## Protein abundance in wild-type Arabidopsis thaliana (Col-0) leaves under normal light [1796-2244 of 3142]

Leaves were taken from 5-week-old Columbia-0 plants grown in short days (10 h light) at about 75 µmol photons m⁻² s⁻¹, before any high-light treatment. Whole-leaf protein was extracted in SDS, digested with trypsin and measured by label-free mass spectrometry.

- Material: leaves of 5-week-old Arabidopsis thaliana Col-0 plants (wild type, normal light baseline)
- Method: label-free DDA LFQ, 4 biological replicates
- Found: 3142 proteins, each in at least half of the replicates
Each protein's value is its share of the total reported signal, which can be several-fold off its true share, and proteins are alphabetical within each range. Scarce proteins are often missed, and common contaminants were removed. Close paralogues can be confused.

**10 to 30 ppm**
- 4CLL5 Peroxisomal OPC-8:0-CoA ligase 1
- AATP1 ADP,ATP carrier protein 1, chloroplastic
- AATP2 ADP,ATP carrier protein 2, chloroplastic
- ABCB25 ABC transporter B family member 25, mitochondrial
- ABCC14 ABC transporter C family member 14
- ABCC2 ABC transporter D family member 2, chloroplastic
- ABCG22 ABC transporter G family member 22
- ACBP4 Acyl-CoA-binding domain-containing protein 4
- ACLB-2 ATP-citrate synthase beta chain protein 2
- ACT11 Actin-11
- ADNT1 Mitochondrial adenine nucleotide transporter ADNT1
- AGAL1 Alpha-galactosidase 1
- AGT2 Alanine--glyoxylate aminotransferase 2 homolog 1, mitochondrial
- AHASS2 Acetolactate synthase small subunit 2, chloroplastic
- AKR2B Ankyrin repeat domain-containing protein 2B
- ALDH10A9 Aminoaldehyde dehydrogenase ALDH10A9, peroxisomal
- ALEU Thiol protease aleurain
- ALY1 THO complex subunit 4A
- ANN2 Annexin D2
- AP2M AP-2 complex subunit mu
- AP4M AP-4 complex subunit mu
- APX6 Putative L-ascorbate peroxidase 6
- APY5 Probable apyrase 5
- ARF3 ADP-ribosylation factor 3
- ASNAP2 Alpha-soluble NSF attachment protein 2
- At1g02475 Polyketide cyclase/dehydrase and lipid transport superfamily protein
- At1g04040 At1g04040/F21M11_2
- At1g07440 Tropinone reductase homolog At1g07440
- At1g07750 AT1G07750 protein
- At1g13310 Endosomal targeting BRO1-like domain-containing protein
- At1g14650 Probable splicing factor 3A subunit 1
- At1g18060 Uncharacterized protein
- AT1G20220
- At1g20970 Calponin-like domain protein
- At1g22430 Alcohol dehydrogenase-like 1
- At1g24050 At1g24050/T23E23_11
- At1g27090 (thale cress) hypothetical protein
- At1g28140 F3H9.20 protein
- At1g29530 At1g29530
- At1g29700 (thale cress) hypothetical protein
- At1g30630 Coatomer subunit epsilon-1
- At1g31730 AP-4 complex subunit epsilon
- At1g32520 Uncharacterized protein At1g32520
- At1g33040 Nascent polypeptide-associated complex subunit alpha-like protein 5
- At1g35500 Uncharacterized protein F12A4.10
- At1g43560 Thioredoxin Y2, chloroplastic
- At1g43690 Uncharacterized protein At1g43690
- At1g47710 Serpin-ZX
- At1g52360 Coatomer subunit beta'-2
- At1g53430 Probable LRR receptor-like serine/threonine-protein kinase At1g53430
- At1g55160 WAS/WASL-interacting family protein
- AT1G55570
- At1g60420 Probable nucleoredoxin 1
- At1g62780 Dimethylallyl, adenosine tRNA methylthiotransferase
- At1g63610 Uncharacterized protein
- At1g64500 F1N19.7
- At1g65820 Glutathione S-transferase 3, mitochondrial
- At1g70570 Anthranilate phosphoribosyltransferase
- At1g71480 Nuclear transport factor 2 (NTF2) family protein
- At1g72640 At1g72640
- At1g73650 Steroid 5-alpha reductase C-terminal domain-containing protein
- At1g76140 Prolyl endopeptidase
- At1g78820 EP1-like glycoprotein 1
- At1g79010 NADH dehydrogenase [ubiquinone] iron-sulfur protein 8-A, mitochondrial
- At1g79990 Coatomer subunit beta'-1
- At2g03510 Expressed protein
- AT2G04039
- At2g05830 Methylthioribose-1-phosphate isomerase
- At2g17695 UPF0548 protein At2g17695
- At2g17972 Expressed protein
- At2g20050/At2g20040 Protein phosphatase 2C and cyclic nucleotide-binding/kinase domain-containing protein
- At2g21860 At2g21860/F7D8.18
- At2g22795 Uncharacterized protein
- At2g23390 Uncharacterized protein
- At2g23930 Probable small nuclear ribonucleoprotein G
- At2g26730 Probable inactive receptor kinase At2g26730
- At2g31390 Probable fructokinase-1
- At2g33410 RRM domain-containing protein
- At2g34040 Apoptosis inhibitory protein 5 (API5)
- AT2G34510
- At2g34970 Translation initiation factor eIF2B subunit epsilon
- At2g35010 Thioredoxin O1, mitochondrial
- At2g35810 Ureidoglycolate hydrolase
- At2g36145 Expressed protein
- At2g36580 Pyruvate kinase
- At2g37240 Thioredoxin-like protein AAED1, chloroplastic
- At2g37690 phosphoribosylaminoimidazole carboxylase
- At2g42770 Expressed protein
- At2g44310 (thale cress) hypothetical protein
- At3g01660 At3g01660
- At3g02770 Putative 4-hydroxy-4-methyl-2-oxoglutarate aldolase 1
- At3g05625 At3g05625
- AT3G07480
- AT3G08600
- At3g08947 ARM repeat superfamily protein
- At3g11930 UspA domain-containing protein
- At3g12080 Uncharacterized protein At3g12080
- At3g13560 Glucan endo-1,3-beta-glucosidase 4
- At3g18390 EMB1865
- At3g19340 Aminopeptidase (DUF3754)
- At3g20680 (thale cress) hypothetical protein
- AT3G24420
- At3g28760 3-dehydroquinate synthase
- At3g45190 SIT4 phosphatase-associated family protein
- At3g46100 Histidine--tRNA ligase, chloroplastic/mitochondrial
- AT3G48720
- At3g50270 HXXXD-type acyl-transferase family protein
- AT3G50590
- At3g53970 Probable proteasome inhibitor
- AT3G55220
- AT3G56010
- At3g62110 AT3g62110
- At3g63260 non-specific serine/threonine protein kinase
- At4g00165 Putative lipid-binding protein At4g00165
- At4g01037 Protein WHAT'S THIS FACTOR 1 homolog, chloroplastic
- At4g02340 soluble epoxide hydrolase
- At4g03200 Uncharacterized protein At4g03200
- AT4G12290
- At4g12980 Cytochrome b561 and DOMON domain-containing protein At4g12980
- At4g13360 3-hydroxyisobutyryl-CoA hydrolase-like protein 3, mitochondrial
- At4g16380 Heavy metal transport/detoxification superfamily protein
- At4g18030 Probable methyltransferase PMT14
- At4g19880 Uncharacterized protein At4g19880
- At4g24780 Probable pectate lyase 18
- At4g27585 Band 7 domain-containing protein
- At4g28740 LOW PSII ACCUMULATION-like protein
- AT4G29260
- At4g29480 (thale cress) hypothetical protein
- At4g30140 GDSL esterase/lipase At4g30140
- At4g30310 FGGY carbohydrate kinase domain-containing protein
- AT4G30720
- At4g33625 At4g33625
- At4g34920 Phosphatidylinositol-specific phospholipase C X domain-containing protein
- At4g34950 Uncharacterized protein
- At4g36195 Prolyl carboxypeptidase like protein
- At4g36750 Probable NAD(P)H dehydrogenase (quinone) FQR1-like 2
- AT4G38350
- AT4G38810
- At4g39280 Phenylalanine--tRNA ligase alpha subunit, cytoplasmic
- At4g39680 SAP domain-containing protein
- At5g02050 At5g02050
- AT5G05520
- At5g13720 Uncharacterized protein At5g13720
- At5g16590 Probable inactive receptor kinase At5g16590
- AT5G16660
- At5g17670 GPI inositol-deacylase
- At5g20060 Alpha/beta-Hydrolases superfamily protein
- At5g21060 Homoserine dehydrogenase
- At5g22620 Probable 2-carboxy-D-arabinitol-1-phosphatase
- At5g38830 Cysteine--tRNA ligase 2, cytoplasmic
- At5g42770 (thale cress) hypothetical protein
- AT5G45113
- At5g45950 GDSL esterase/lipase At5g45950
- AT5G46020
- At5g46420 Uncharacterized protein At5g46420
- At5g48480 Uncharacterized protein At5g48480
- AT5G50640
- At5g54750 Trafficking protein particle complex subunit
- At5g57460 AT5G57460 protein
- At5g58090 Glucan endo-1,3-beta-glucosidase 6
- At5g59910/At5g02570/At3g09480/… Histone H2B.11
- AT5G62350
- AT5G62720
- At5g62840 Phosphoglycerate mutase family protein
- At5g63680 Pyruvate kinase
- At5g66550 Maf-like protein
- At5g66720 Probable protein phosphatase 2C 80
- AVPL1/AVPL2 Pyrophosphate-energized membrane proton pump 2
- AXS1 UDP-D-apiose/UDP-D-xylose synthase 1
- BCA5 Beta carbonic anhydrase 5, chloroplastic
- BETAB-AD Beta-adaptin-like protein B
- BETAC-AD Beta-adaptin-like protein C
- BGLU26 Beta-glucosidase 26, peroxisomal
- BGLU40 Beta-glucosidase 40
- BIG3 Brefeldin A-inhibited guanine nucleotide-exchange protein 3
- BOB1 Protein BOBBER 1
- CATHB3 Cathepsin B-like protease 3
- CBSX2 CBS domain-containing protein CBSX2, chloroplastic
- CCR1 Cinnamoyl-CoA reductase 1
- CDI Protein CDI
- CESA3 Cellulose synthase A catalytic subunit 3 [UDP-forming]
- CGL160 Protein CONSERVED ONLY IN THE GREEN LINEAGE 160, chloroplastic
- CHI1 Chalcone--flavanone isomerase 1
- CHI3 Probable chalcone--flavanone isomerase 3
- CHMP1B/CHMP1A ESCRT-related protein CHMP1B
- CINV1/CINV2 Alkaline/neutral invertase CINV1
- CLC-A Chloride channel protein CLC-a
- CLH1 Chlorophyllase-1
- CLO/GFL 110 kDa U5 small nuclear ribonucleoprotein component CLO
- CML12 Calmodulin-like protein 12
- COPT5 Copper transporter 5
- COX2 Cytochrome c oxidase subunit 2
- COX6B-1 Cytochrome c oxidase subunit 6b-1
- CPN60B4 Chaperonin 60 subunit beta 4, chloroplastic
- CRR41 Protein CHLORORESPIRATORY REDUCTION 41, chloroplastic
- CRRSP38 Cysteine-rich repeat secretory protein 38
- CRTISO Prolycopene isomerase, chloroplastic
- CSLG3 Cellulose synthase-like protein G3
- CURT1D Protein CURVATURE THYLAKOID 1D, chloroplastic
- CXE4 Probable carboxylesterase 4, mitochondrial
- CXE7 Probable carboxylesterase 7
- CYP19-2 Peptidyl-prolyl cis-trans isomerase CYP19-2
- CYP71B7 Cytochrome P450 71B7
- CYP79F1 Dihomomethionine N-hydroxylase
- CYP83B1 Cytochrome P450 83B1
- CYS6 Cysteine proteinase inhibitor 6
- CYSD2 Bifunctional L-3-cyanoalanine synthase/cysteine synthase D2
- DDB1A DNA damage-binding protein 1a
- DEGP5 Protease Do-like 5, chloroplastic
- DJ1D Protein DJ-1 homolog D
- DLD D-lactate dehydrogenase [cytochrome], mitochondrial
- DRG1/DRG2 Developmentally-regulated G-protein 1
- DRG3 Developmentally-regulated G-protein 3
- DRP2A Dynamin-2A
- DRT102 DNA damage-repair/toleration protein DRT102
- DWF5 7-dehydrocholesterol reductase
- DXS 1-deoxy-D-xylulose-5-phosphate synthase, chloroplastic
- EBM Mannosylglycoprotein endo-beta-mannosidase
- ECT2 YTH domain-containing protein ECT2
- EIF4B3 Eukaryotic translation initiation factor 4B3
- EIF6-2 Eukaryotic translation initiation factor 6-2
- EMB2768 Tyrosine--tRNA ligase, chloroplastic/mitochondrial
- ENODL13 Early nodulin-like protein 13
- EPSIN1 Clathrin interactor EPSIN 1
- ERDJ2A DnaJ protein ERDJ2A
- ERF1-2 Eukaryotic peptide chain release factor subunit 1-2
- FAHD1 Oxaloacetate tautomerase FAHD1, mitochondrial
- FAMT Farnesoic acid carboxyl-O-methyltransferase
- FER Receptor-like protein kinase FERONIA
- FER3 Ferritin-3, chloroplastic
- FKBP15-2 Peptidyl-prolyl cis-trans isomerase FKBP15-2
- FKBP65 Peptidyl-prolyl cis-trans isomerase FKBP65
- FLK Flowering locus K homology domain
- FLN1 Fructokinase-like 1, chloroplastic
- FPP4 Filament-like plant protein 4
- FSD2 Superoxide dismutase [Fe] 2, chloroplastic
- FTSH11 ATP-dependent zinc metalloprotease FTSH 11, chloroplastic/mitochondrial
- GAE6 UDP-glucuronate 4-epimerase 6
- GAMMACA3 Gamma carbonic anhydrase 3, mitochondrial
- GAMMACAL1 Gamma carbonic anhydrase-like 1, mitochondrial
- GDH2 Glutamate dehydrogenase 2
- GEBPL GLABROUS1 enhancer-binding protein-like
- GER2 Putative GDP-L-fucose synthase 2
- GET3D ATPase GET3D, chloroplastic
- GLDH L-galactono-1,4-lactone dehydrogenase, mitochondrial
- GPAT4 Glycerol-3-phosphate 2-O-acyltransferase 4
- GPAT8 Probable glycerol-3-phosphate acyltransferase 8
- GRF6 14-3-3-like protein G-BOX factor 14 lambda
- GRP3 Glycine-rich protein 3
- GRXC4 Glutaredoxin-C4
- GRXS14 Monothiol glutaredoxin-S14, chloroplastic
- GSDA Guanosine deaminase
- GUN4 Tetrapyrrole-binding protein, chloroplastic
- HAT Zinc finger BED domain-containing protein DAYSLEEPER
- HEMA1 Glutamyl-tRNA reductase 1, chloroplastic
- HIPP26 Heavy metal-associated isoprenylated plant protein 26
- HIT4 Protein HEAT INTOLERANT 4
- HMGB3/HMGB2 High mobility group B protein 3
- HMGB4 High mobility group B protein 4
- HO1 Heme oxygenase 1, chloroplastic
- HSP70-4 Heat shock 70 kDa protein 4
- IAR4 Pyruvate dehydrogenase E1 component subunit alpha-2, mitochondrial
- IPMS1 2-isopropylmalate synthase 1, chloroplastic
- ISE2 DExH-box ATP-dependent RNA helicase DExH15 chloroplastic
- JAL22 Jacalin-related lectin 22
- JMJ30 Lysine-specific demethylase JMJ30
- KDSB 3-deoxy-manno-octulosonate cytidylyltransferase, mitochondrial
- KLCR1 Protein KINESIN LIGHT CHAIN-RELATED 1
- KLCR2 Protein KINESIN LIGHT CHAIN-RELATED 2
- KTI5 Kunitz trypsin inhibitor 5
- LA1 La protein 1
- LACS6 Long chain acyl-CoA synthetase 6, peroxisomal
- LEA14 Probable desiccation-related protein LEA14
- LESV Protein LIKE EARLY STARVATION, chloroplastic
- LIP2 Octanoyltransferase LIP2, mitochondrial
- LOG8 Cytokinin riboside 5'-monophosphate phosphoribohydrolase LOG8
- LPAT1 1-acyl-sn-glycerol-3-phosphate acyltransferase LPAT1, chloroplastic
- LRR-RLK Probable leucine-rich repeat receptor-like serine/threonine-protein kinase At3g14840
- LSF1 Phosphoglucan phosphatase LSF1, chloroplastic
- LUT2 Lycopene epsilon cyclase, chloroplastic
- LYSA1 Diaminopimelate decarboxylase 1, chloroplastic
- MAP1A Methionine aminopeptidase 1A
- MAP65-1 65-kDa microtubule-associated protein 1
- MCCB Methylcrotonoyl-CoA carboxylase beta chain, mitochondrial
- MFL1 Protein MITOFERRINLIKE 1, chloroplastic
- Mge2 GrpE protein homolog 2, mitochondrial
- MIC60 MICOS complex subunit MIC60, mitochondrial
- MIK2 MDIS1-interacting receptor like kinase 2
- MKK2 Mitogen-activated protein kinase kinase 2
- MORF4 Multiple organellar RNA editing factor 4, mitochondrial
- MPK4/MPK11 Mitogen-activated protein kinase 4
- MRS2-11 Magnesium transporter MRS2-11, chloroplastic
- MSBP2 Membrane steroid-binding protein 2
- MTN1 5'-methylthioadenosine nucleosidase
- NAT6 Nucleobase-ascorbate transporter 6
- NIFS1 Cysteine desulfurase, mitochondrial
- NIFU1 NifU-like protein 1, chloroplastic
- NPF2.10 Protein NRT1/ PTR FAMILY 2.10
- NTR2 Thioredoxin reductase 2
- NUP50A Nuclear pore complex protein NUP50A
- OEP61 Outer envelope protein 61
- OPR3 12-oxophytodienoate reductase 3
- OPT3 Oligopeptide transporter 3
- OST3B Probable dolichyl-diphosphooligosaccharide--protein glycosyltransferase subunit 3B
- P5CSB Delta-1-pyrroline-5-carboxylate synthase B
- PAD1 Proteasome subunit alpha type-7-A
- PAM68 Protein PAM68, chloroplastic
- PAP10 Probable plastid-lipid-associated protein 10, chloroplastic
- PAPP5 Serine/threonine-protein phosphatase 5
- PAS2 Very-long-chain (3R)-3-hydroxyacyl-CoA dehydratase PASTICCINO 2
- PBD1 Proteasome subunit beta type-2-A
- PDAT1 Phospholipid:diacylglycerol acyltransferase 1
- PDIL1-3 Protein disulfide isomerase-like 1-3
- PDS5A Sister chromatid cohesion protein PDS5 homolog A
- PER42 Peroxidase 42
- PGRL1B PGR5-like protein 1B, chloroplastic
- PIP1-1 Aquaporin PIP1-1
- PLSP1 Chloroplast processing peptidase
- PME44 Probable pectinesterase/pectinesterase inhibitor 44
- PNSB4 Photosynthetic NDH subunit of subcomplex B 4, chloroplastic
- PNSB5 Photosynthetic NDH subunit of subcomplex B 5, chloroplastic
- PP2AA3 Serine/threonine-protein phosphatase 2A 65 kDa regulatory subunit A gamma isoform
- PP2AB1 Serine/threonine protein phosphatase 2A 55 kDa regulatory subunit B alpha isoform
- PPC4-2 Probable protein phosphatase 2C 21
- PPOX2 Protoporphyrinogen oxidase 2, chloroplastic/mitochondrial
- PRA1B1 PRA1 family protein B1
- PROC1 Pyrroline-5-carboxylate reductase
- PRP19A Pre-mRNA-processing factor 19 homolog 1
- PRP19B Pre-mRNA-processing factor 19 homolog 2
- PRP39-1 Pre-mRNA-processing factor 39-1
- PRP8A/PRP8B Pre-mRNA-processing-splicing factor 8A
- PSA3 Photosystem I assembly factor PSA3, chloroplastic
- PSD3 Phosphatidylserine decarboxylase proenzyme 3
- PSRP6 Large ribosomal subunit protein cL38
- PTAC12 Protein PLASTID TRANSCRIPTIONALLY ACTIVE 12, chloroplastic
- PTAC2 Pentatricopeptide repeat-containing protein At1g74850, chloroplastic
- PUMPKIN Uridylate kinase PUMPKIN, chloroplastic
- PUX4 Plant UBX domain-containing protein 4
- PYD2 Dihydropyrimidinase
- PYG7 Tetratricopeptide repeat domain-containing protein PYG7, chloroplastic
- PYRB Aspartate carbamoyltransferase, chloroplastic
- PYRD Riboflavin biosynthesis protein PYRD, chloroplastic
- RABA1A Ras-related protein RABA1a
- RABB1B Ras-related protein RABB1b
- RABD2B Ras-related protein RABD2b
- RABG3A Ras-related protein RABG3a
- RABG3E Ras-related protein RABG3e
- RABG3F Ras-related protein RABG3f
- RACK1C Small ribosomal subunit protein RACK1x
- RAD23C Ubiquitin receptor RAD23c
- RAD52-2 DNA repair RAD52-like protein 2, chloroplastic
- RANGAP1 RAN GTPase-activating protein 1
- RBG2 Glycine-rich RNA-binding protein 2, mitochondrial
- RBG5 Glycine-rich RNA-binding protein 5, mitochondrial
- RD22 BURP domain protein RD22
- RDL2 Probable cysteine protease RDL2
- RER3 Protein RETICULATA-RELATED 3, chloroplastic
- RGP1 UDP-arabinopyranose mutase 1
- RH11 DEAD-box ATP-dependent RNA helicase 11
- RH14/RH46 DEAD-box ATP-dependent RNA helicase 14
- RH26 DEAD-box ATP-dependent RNA helicase 26
- RH37 DEAD-box ATP-dependent RNA helicase 37
- RHM1 Trifunctional UDP-glucose 4,6-dehydratase/UDP-4-keto-6-deoxy-D-glucose 3,5-epimerase/UDP-4-keto-L-rhamnose-reductase RHM1
- RIBA1 Bifunctional riboflavin biosynthesis protein RIBA 1, chloroplastic
- RLP51 Receptor-like protein 51
- RPL18C Large ribosomal subunit protein eL18x
- RPL19B Large ribosomal subunit protein eL19z
- RPL19C Large ribosomal subunit protein eL19y
- RPL30C/RPL30A Large ribosomal subunit protein eL30x
- RPL31C Large ribosomal subunit protein eL31x
- RPL34B Large ribosomal subunit protein eL34y
- RPL37AC Large ribosomal subunit protein eL43y
- RPL7C Large ribosomal subunit protein uL30x
- RPL8C Large ribosomal subunit protein uL2x
- RPL9D Large ribosomal subunit protein uL6x
- RPN12A 26S proteasome non-ATPase regulatory subunit 8 homolog A
- RPN5A/RPN5B 26S proteasome non-ATPase regulatory subunit 12 homolog A
- RPS13B Small ribosomal subunit protein uS15y
- rps19 Small ribosomal subunit protein uS19c
- RPS27D Small ribosomal subunit protein eS27w
- RSA1 Protein SHORT ROOT IN SALT MEDIUM 1
- RZ1C Glycine-rich RNA-binding protein RZ1C
- SAR1B Small COPII coat GTPase SAR1B
- SBT1.6 Subtilisin-like protease SBT1.6
- SCC3 Sister-chromatid cohesion protein 3
- SCPL34 Serine carboxypeptidase-like 34
- SCPL46 Serine carboxypeptidase-like 46
- SDP6 Glycerol-3-phosphate dehydrogenase SDP6, mitochondrial
- SDRA Short-chain dehydrogenase/reductase SDRA
- SEC24C Protein transport protein SEC24 C
- SECE1 Preprotein translocase subunit SECE1
- SF1 Splicing factor-like protein 1
- SHM2 Serine hydroxymethyltransferase 2, mitochondrial
- SKD1 Protein SUPPRESSOR OF K(+) TRANSPORT GROWTH DEFECT 1
- SLY1 SEC1 family transport protein SLY1
- SMT1 Cycloartenol-C-24-methyltransferase
- SNF4 Sucrose nonfermenting 4-like protein
- SOT17 Cytosolic sulfotransferase 17
- SOT18 Cytosolic sulfotransferase 18
- SPT6 Transcription elongation factor SPT6 homolog
- SR1IP1 BTB/POZ domain-containing protein SR1IP1
- SR34 Serine/arginine-rich-splicing factor SR34
- SR34A Serine/arginine-rich splicing factor SR34A
- SS4 Probable starch synthase 4, chloroplastic/amyloplastic
- SSL12 Protein STRICTOSIDINE SYNTHASE-LIKE 12
- SSL9 Protein STRICTOSIDINE SYNTHASE-LIKE 9
- SSU2 3-isopropylmalate dehydratase small subunit 2
- STR2 Thiosulfate/3-mercaptopyruvate sulfurtransferase 2
- STT3A Dolichyl-diphosphooligosaccharide--protein glycosyltransferase subunit STT3A
- STT3B Dolichyl-diphosphooligosaccharide--protein glycosyltransferase subunit STT3B
- STY17/STY46 Serine/threonine-protein kinase STY17
- SYCO Cysteine--tRNA ligase, chloroplastic/mitochondrial
- SYP121 Syntaxin-121
- SYP22 Syntaxin-22
- TAT Tyrosine aminotransferase
- TATC Sec-independent protein translocase protein TATC, chloroplastic
- TH1 Thiamine biosynthetic bifunctional enzyme TH1, chloroplastic
- TIC100 Protein TIC 100
- TMN1 Transmembrane 9 superfamily member 1
- TMN9 Transmembrane 9 superfamily member 9
- TOC34 Translocase of chloroplast 34, chloroplastic
- TOM2A Tobamovirus multiplication protein 2A
- TTL Uric acid degradation bifunctional protein TTL
- TUBA1 Tubulin alpha-1 chain
- TUBB8 Tubulin beta-8 chain
- TUBB9 Tubulin beta-9 chain
- UBC36 Ubiquitin-conjugating enzyme E2 36
- UBP12 Ubiquitin C-terminal hydrolase 12
- UBP14 Ubiquitin carboxyl-terminal hydrolase 14
- UBP6 Ubiquitin carboxyl-terminal hydrolase 6
- UGGT UDP-glucose:glycoprotein glucosyltransferase
- UGT74C1 UDP-glycosyltransferase 74C1
- UGT78D2 Flavonol 3-O-glucosyltransferase
- UGT89C1 Flavonol 7-O-rhamnosyltransferase
- UREG Urease accessory protein G
- VAMP711/VAMP712 Vesicle-associated membrane protein 711
- VHA-a2 V-type proton ATPase subunit a2
- VHA-F V-type proton ATPase subunit F
- VLN4 Villin-4
- VSR1 Vacuolar-sorting receptor 1
- WDL4 Protein WVD2-like 4
- WDL5 Protein WVD2-like 5
- WHY3 Single-stranded DNA-binding protein WHY3, chloroplastic
- WLIM1 LIM domain-containing protein WLIM1
- WPP2 WPP domain-containing protein 2
- XCT Protein XAP5 CIRCADIAN TIMEKEEPER
- XPO1 Protein EXPORTIN 1A
- YKT61 VAMP-like protein YKT61
- ZFN1 Zinc finger CCCH domain-containing protein 33